Cavia porcellus PQBP1, WW domain-containing protein

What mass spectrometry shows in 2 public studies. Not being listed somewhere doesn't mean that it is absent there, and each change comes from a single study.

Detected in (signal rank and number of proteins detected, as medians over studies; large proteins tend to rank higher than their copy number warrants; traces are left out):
- retina; no. 2500 of 6600 (1 study)
- choroid; no. 3500 of 6700 (1 study)
- sclera; no. 3700 of 6100 (1 study)

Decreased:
- aortic constriction plus isoproterenol heart failure vs sham control, in left ventricle free wall of guinea pig hearts: 1.4× (n=4)